## Proteins of seminal vesicle fluid from control-diet C57BL/6J male mice

Seminal vesicle contents were collected from adult male C57BL/6J mice that had been fed a defined control diet (18% casein, no milk fat or cholesterol) as part of a study of paternal diet. The seminal vesicles secrete much of the fluid part of mouse semen, including the proteins that form the copulatory plug. Here the fluid was cleared of cell debris, digested with trypsin and measured by label-free data-independent acquisition mass spectrometry.

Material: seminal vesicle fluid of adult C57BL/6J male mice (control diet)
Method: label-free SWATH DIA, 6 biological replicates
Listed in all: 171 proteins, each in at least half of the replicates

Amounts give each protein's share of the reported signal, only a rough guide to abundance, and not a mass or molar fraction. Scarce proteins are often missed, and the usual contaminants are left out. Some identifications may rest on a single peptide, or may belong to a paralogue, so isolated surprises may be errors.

1. Svs4, Seminal vesicle secretory protein 4 [P18419] — 190000 ppm
2. Svs5, Seminal vesicle secretory protein 5 [P30933] — 170000 ppm
3. Pate4, Prostate and testis expressed protein 4 [Q09098] — 170000 ppm
4. Svs6, Seminal vesicle secretory protein 6 [Q64356] — 79000 ppm
5. Spinkl, Serine protease inhibitor kazal-like protein, minor form [Q8CEK3] — 74000 ppm
6. Spink1, Serine protease inhibitor Kazal-type 1 [P09036] — 58000 ppm
7. Qsox1, Sulfhydryl oxidase 1 [Q8BND5] — 43000 ppm
8. Serpine2, Glia-derived nexin [Q07235] — 25000 ppm
9. Pate14, Prostate and testis expressed protein 14 [Q3UN54] — 22000 ppm
10. B2m, Beta-2-microglobulin [P01887] — 20000 ppm
11. Ren2/Ren1, Renin-2 [P00796] — 7700 ppm
12. Ceacam10, Cell adhesion molecule CEACAM10 [Q61400] — 6800 ppm
13. Tgm4, Protein-glutamine gamma-glutamyltransferase 4 [Q8BZH1] — 6700 ppm
14. Dnase2b, Deoxyribonuclease-2-beta [Q9QY48] — 5600 ppm
15. Cst3, Cystatin-C [P21460] — 5300 ppm
16. Npc2, NPC intracellular cholesterol transporter 2 [Q9Z0J0] — 4000 ppm
17. Sod1, Superoxide dismutase [Cu-Zn] [P08228] — 3800 ppm
18. Alb, Albumin [P07724] — 2400 ppm
19. Ren1, Renin-1 [P06281] — 2400 ppm
20. Ctsl, Procathepsin L [P06797] — 2000 ppm
21. Prdx6, Peroxiredoxin-6 [O08709] — 1900 ppm
22. Cfap96, Cilia-and flagella-associated protein 96 [Q3U1D9] — 1500 ppm, detected in 3 of 6
23. Atp5po, ATP synthase peripheral stalk subunit OSCP, mitochondrial [Q9DB20] — 1500 ppm, detected in 5 of 6
24. Grn, Progranulin [P28798] — 940 ppm
25. C1rb, Complement C1r-B subcomponent [Q8CFG9] — 880 ppm
26. Svs3a, Seminal vesicle secretory protein 3A [F2Z472] — 870 ppm
27. Prxl2b, Prostamide/prostaglandin F synthase [Q9DB60] — 850 ppm
28. Man2b1, Lysosomal alpha-mannosidase [O09159] — 580 ppm
29. Megf10, Multiple epidermal growth factor-like domains protein 10 [Q6DIB5] — 370 ppm
30. Orm3, Alpha-1-acid glycoprotein 3 [Q63805] — 310 ppm
31. Ggh, Gamma-glutamyl hydrolase [Q9Z0L8] — 250 ppm
32. Pdilt, Protein disulfide-isomerase-like protein of the testis [Q9DAN1] — 250 ppm, detected in 3 of 6
33. Fam3b, Protein FAM3B [Q9D309] — 210 ppm
34. Ctsb, Cathepsin B [P10605] — 210 ppm
35. Man1a1, Mannosyl-oligosaccharide 1,2-alpha-mannosidase IA [P45700] — 190 ppm
36. Tmprss13, Transmembrane protease serine 13 [Q5U405] — 190 ppm
37. Amy1, Alpha-amylase 1 [P00687] — 180 ppm
38. Nme1/Nme2, Nucleoside diphosphate kinase A [P15532] — 180 ppm
39. Tf, Serotransferrin [Q921I1] — 180 ppm
40. Ptgds, Prostaglandin-H2 D-isomerase [O09114] — 180 ppm
41. Orm1/Orm3, Alpha-1-acid glycoprotein 1 [Q60590] — 180 ppm
42. Ppib, Peptidyl-prolyl cis-trans isomerase B [P24369] — 160 ppm
43. Cip2a, Protein CIP2A [Q8BWY9] — 150 ppm
44. Emid1, EMI domain-containing protein 1 [Q91VF5] — 140 ppm
45. Folr1, Folate receptor alpha [P35846] — 140 ppm
46. Sord, Sorbitol dehydrogenase [Q64442] — 130 ppm
47. Egf, Pro-epidermal growth factor [P01132] — 130 ppm
48. Timp1, Metalloproteinase inhibitor 1 [P12032] — 130 ppm
49. Mdh1, Malate dehydrogenase, cytoplasmic [P14152] — 130 ppm
50. Rnase1, Ribonuclease pancreatic [P00683] — 130 ppm
51. Pbsn, Probasin [O08976] — 130 ppm
52. Lcn2, Neutrophil gelatinase-associated lipocalin [P11672] — 120 ppm
53. Gm2a, Ganglioside GM2 activator [Q60648] — 110 ppm
54. Dsp, Desmoplakin [E9Q557] — 110 ppm
55. Serpina1b/Serpina1d, Alpha-1-antitrypsin 1-2 [P22599] — 110 ppm
56. Ace, Angiotensin-converting enzyme [P09470] — 100 ppm
57. Ca2, Carbonic anhydrase 2 [P00920] — 98 ppm
58. Il18bp, Interleukin-18-binding protein [Q9Z0M9] — 96 ppm
59. Hsp90ab1, Heat shock protein HSP 90-beta [P11499] — 96 ppm
60. Plau, Urokinase-type plasminogen activator [P06869] — 95 ppm
61. Kif27, Kinesin-like protein KIF27 [Q7M6Z4] — 93 ppm
62. B3gnt7, UDP-GlcNAc:betaGal beta-1,3-N-acetylglucosaminyltransferase 7 [Q8K0J2] — 90 ppm
63. Spink11, Serine protease inhibitor Kazal-type 11 [Q09TK7] — 86 ppm
64. Serpina1f, Alpha-1-antitrypsin 1-6 [Q9DCQ7] — 80 ppm
65. Sde2, Splicing regulator SDE2 [Q8K1J5] — 77 ppm, detected in 5 of 6
66. Prdx4, Peroxiredoxin-4 [O08807] — 77 ppm
67. Pnliprp1, Inactive pancreatic lipase-related protein 1 [Q5BKQ4] — 75 ppm
68. Cpq, Carboxypeptidase Q [Q9WVJ3] — 73 ppm
69. Mup3, Major urinary protein 3 [P04939] — 71 ppm, detected in 5 of 6
70. Ctsd, Cathepsin D [P18242] — 68 ppm
71. P10404, MLV-related proviral Env polyprotein — 68 ppm
72. Smpdl3a, Cyclic GMP-AMP phosphodiesterase SMPDL3A [P70158] — 65 ppm
73. Smc1b, Structural maintenance of chromosomes protein 1B [Q920F6] — 62 ppm
74. Aldoa, Fructose-bisphosphate aldolase A [P05064] — 61 ppm
75. Ctbs, Di-N-acetylchitobiase [Q8R242] — 60 ppm
76. Mup17/Mup1/Mup2, Major urinary protein 17 [B5X0G2] — 60 ppm, detected in 4 of 6
77. Prss8, Prostasin [Q9ESD1] — 58 ppm
78. Azgp1, Zinc-alpha-2-glycoprotein [Q64726] — 58 ppm
79. Prdx1, Peroxiredoxin-1 [P35700] — 57 ppm
80. Ubb/Ubc/Rps27a/…, Polyubiquitin-B [P0CG49] — 55 ppm
81. Ldhc/Ldha, L-lactate dehydrogenase C chain [P00342] — 54 ppm
82. Prdx2, Peroxiredoxin-2 [Q61171] — 53 ppm
83. Dag1, Dystroglycan 1 [Q62165] — 52 ppm
84. Got1, Aspartate aminotransferase, cytoplasmic [P05201] — 51 ppm
85. Actb/Actg1, Actin, cytoplasmic 1 [P60710] — 50 ppm
86. Ldha, L-lactate dehydrogenase A chain [P06151] — 44 ppm
87. Lcn5, Epididymal-specific lipocalin-5 [A2AJB7] — 43 ppm, detected in 4 of 6
88. Zfp37/Znf12/Znf146, Zinc finger protein 37 [P17141] — 41 ppm, detected in 5 of 6
89. Mt1, Metallothionein-1 [P02802] — 40 ppm
90. Nme2, Nucleoside diphosphate kinase B [Q01768] — 39 ppm
91. Glb1, Beta-galactosidase [P23780] — 39 ppm
92. Hpx, Hemopexin [Q91X72] — 39 ppm
93. Creg1, Protein CREG1 [O88668] — 38 ppm
94. Txn, Thioredoxin [P10639] — 36 ppm
95. Jup, Junction plakoglobin [Q02257] — 34 ppm
96. Erap1, Endoplasmic reticulum aminopeptidase 1 [Q9EQH2] — 34 ppm
97. Ctsf, Cathepsin F [Q9R013] — 33 ppm
98. Cpm, Carboxypeptidase M [Q80V42] — 33 ppm
99. Polk, DNA polymerase kappa [Q9QUG2] — 31 ppm, detected in 3 of 6
100. Man2b2, Epididymis-specific alpha-mannosidase [O54782] — 29 ppm
101. Minpp1, Multiple inositol polyphosphate phosphatase 1 [Q9Z2L6] — 29 ppm
102. Gapdh, Glyceraldehyde-3-phosphate dehydrogenase [P16858] — 29 ppm
103. Ctsz, Cathepsin Z [Q9WUU7] — 27 ppm
104. Serpina1a/Serpina1c, Alpha-1-antitrypsin 1-1 [P07758] — 26 ppm, detected in 5 of 6
105. Eef1a1, Elongation factor 1-alpha 1 [P10126] — 25 ppm
106. Mt2, Metallothionein-2 [P02798] — 24 ppm
107. Man2a1, Alpha-mannosidase 2 [P27046] — 23 ppm
108. Btd, Biotinidase [Q8CIF4] — 23 ppm
109. Pkm, Pyruvate kinase PKM [P52480] — 21 ppm
110. Apoa1, Apolipoprotein A-I [Q00623] — 21 ppm
111. Rnaset2a/Rnaset2b, Ribonuclease T2-A [C0HKG5] — 20 ppm
112. Cdh1, Cadherin-1 [P09803] — 19 ppm
113. Prnp, Major prion protein [P04925] — 19 ppm, detected in 5 of 6
114. Psap, Prosaposin [Q61207] — 18 ppm
115. Serpinb1a, Leukocyte elastase inhibitor A [Q9D154] — 18 ppm
116. Ltf, Lactotransferrin [P08071] — 18 ppm
117. Akr1b1, Aldo-keto reductase family 1 member B1 [P45376] — 17 ppm
118. Asah1, Acid ceramidase [Q9WV54] — 16 ppm
119. Clu, Clusterin [Q06890] — 15 ppm
120. Wars1, Tryptophan--tRNA ligase, cytoplasmic [P32921] — 15 ppm, detected in 5 of 6
121. Crocc2, Ciliary rootlet coiled-coil protein 2 [F6XLV1] — 15 ppm, detected in 4 of 6
122. C1s2, Complement C1s-1 subcomponent [Q8CFG8] — 15 ppm
123. Gnptg, N-acetylglucosamine-1-phosphotransferase subunit gamma [Q6S5C2] — 14 ppm, detected in 5 of 6
124. Ube2fb, NEDD8-conjugating enzyme UBE2F-B [Q3UWQ3] — 14 ppm, detected in 5 of 6
125. Ttr, Transthyretin [P07309] — 14 ppm, detected in 5 of 6
126. Gstm1/Gstm2, Glutathione S-transferase Mu 1 [P10649] — 12 ppm
127. Gpi, Glucose-6-phosphate isomerase [P06745] — 12 ppm
128. Lyz1, Lysozyme C-1 [P17897] — 12 ppm
129. Ddt, D-dopachrome decarboxylase [O35215] — 12 ppm, detected in 4 of 6
130. Fabp4, Fatty acid-binding protein, adipocyte [P04117] — 12 ppm, detected in 4 of 6
131. Tcaf3, TRPM8 channel-associated factor 3 [Q6QR59] — 11 ppm
132. Ifi30, Gamma-interferon-inducible lysosomal thiol reductase [Q9ESY9] — 11 ppm, detected in 5 of 6
133. Nucb2, Nucleobindin-2 [P81117] — 11 ppm
134. Tcn2, Transcobalamin-2 [O88968] — 11 ppm
135. Park7, Parkinson disease protein 7 homolog [Q99LX0] — 9.7 ppm, detected in 5 of 6
136. Arsb, Arylsulfatase B [P50429] — 9.6 ppm
137. Dnase2, Deoxyribonuclease-2-alpha [P56542] — 9.3 ppm, detected in 5 of 6
138. Ppia, Peptidyl-prolyl cis-trans isomerase A [P17742] — 9.2 ppm
139. Mgat2, Alpha-1,6-mannosyl-glycoprotein 2-beta-N-acetylglucosaminyltransferase [Q921V5] — 8.9 ppm, detected in 4 of 6
140. Tpi1, Triosephosphate isomerase [P17751] — 8.4 ppm
141. Ahsg, Alpha-2-HS-glycoprotein [P29699] — 8.4 ppm
142. Pebp1, Phosphatidylethanolamine-binding protein 1 [P70296] — 8.3 ppm
143. Anxa2, Annexin A2 [P07356] — 8.3 ppm, detected in 5 of 6
144. H4c1, Histone H4 [P62806] — 8 ppm, detected in 3 of 6
145. Ggt1, Glutathione hydrolase 1 proenzyme [Q60928] — 7.9 ppm, detected in 4 of 6
146. Manba, Beta-mannosidase [Q8K2I4] — 7.4 ppm, detected in 5 of 6
147. H2bc7/H2bc14/H2bc3/…, Histone H2B type 1-F/J/L [P10853] — 7.2 ppm, detected in 4 of 6
148. Ca3, Carbonic anhydrase 3 [P16015] — 6.9 ppm, detected in 3 of 6
149. Gns, N-acetylglucosamine-6-sulfatase [Q8BFR4] — 6.7 ppm
150. Serpina1d, Alpha-1-antitrypsin 1-4 [Q00897] — 6.7 ppm, detected in 4 of 6
151. Hp, Haptoglobin [Q61646] — 6.2 ppm, detected in 5 of 6
152. Wfdc15b, WAP four-disulfide core domain protein 15B [Q9JHY4] — 6.2 ppm, detected in 5 of 6
153. Ighg2b, Immunoglobulin heavy constant gamma 2B [P01867] — 5.9 ppm, detected in 4 of 6
154. Pzp, Pregnancy zone protein [Q61838] — 5.8 ppm
155. Igkc, Immunoglobulin kappa constant [P01837] — 5.7 ppm, detected in 5 of 6
156. Gstm2, Glutathione S-transferase Mu 2 [P15626] — 5.5 ppm, detected in 4 of 6
157. Cfl1/Cfl2, Cofilin-1 [P18760] — 4.9 ppm, detected in 4 of 6
158. Pgam2, Phosphoglycerate mutase 2 [O70250] — 4.4 ppm, detected in 3 of 6
159. Sema3c, Semaphorin-3C [Q62181] — 4.2 ppm, detected in 3 of 6
160. Mdh2, Malate dehydrogenase, mitochondrial [P08249] — 4.2 ppm, detected in 3 of 6
161. Apoh, Beta-2-glycoprotein 1 [Q01339] — 3.4 ppm, detected in 5 of 6
162. Sfn/Ywhaz, 14-3-3 protein sigma [O70456] — 3.4 ppm, detected in 3 of 6
163. Selenbp1, Methanethiol oxidase [P17563] — 3.4 ppm, detected in 4 of 6
164. B4galt1, Beta-1,4-galactosyltransferase 1 [P15535] — 3.4 ppm, detected in 5 of 6
165. Lcp1, Plastin-2 [Q61233] — 3.2 ppm, detected in 3 of 6
166. Eno1, Alpha-enolase [P17182] — 2.9 ppm, detected in 3 of 6
167. Acr, Acrosin [P23578] — 2.6 ppm, detected in 3 of 6
168. Serpina3k, Serine protease inhibitor A3K [P07759] — 2.5 ppm, detected in 3 of 6
169. Dnaaf1, Dynein axonemal assembly factor 1 [Q9D2H9] — 2.3 ppm, detected in 4 of 6
170. Ighg/Ighg2a, Ig gamma-2A chain C region, A allele [P01863] — 2 ppm, detected in 4 of 6
171. Pgm1, Phosphoglucomutase-1 [Q9D0F9] — 2 ppm, detected in 3 of 6

The list is dominated by seminal vesicle secretory proteins (Svs4, Svs5, Svs6) together with prostate and testis expressed protein 4 and Kazal-type serine protease inhibitors, which matches the known secretory output of the gland. Albumin and serotransferrin appear at low levels, so a small contribution from blood during dissection is possible.